**Zymomonas mobilis ZMO1021 – Alpha/beta fold family hydrolase-like protein**

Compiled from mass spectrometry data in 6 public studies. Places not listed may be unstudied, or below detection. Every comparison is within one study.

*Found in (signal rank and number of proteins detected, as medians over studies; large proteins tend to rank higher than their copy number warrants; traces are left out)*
- cultured cells | no. 450 of 1500 (6 studies, 420 to 570)

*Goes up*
- sucrose-adapted growth vs glucose growth — extracellular fraction (culture supernatant) of Zymomonas mobilis ZM4 expressing Caulobacter crescentus glycosyl hydrolase GH3 — 1.7× (n=3)
- aerobic vs anaerobic growth, rich medium, growth phase — Zymomonas mobilis ZM4 cells grown in rich medium with glucose — 1.6× (n=3)
- aerobic vs anaerobic growth, rich medium, stationary phase — Zymomonas mobilis ZM4 cells grown in rich medium with glucose — 2× (n=3)
- 0.15 M isobutanol vs untreated minimal medium — Zymomonas mobilis ZM4 cultures grown anaerobically — 2× (n=4)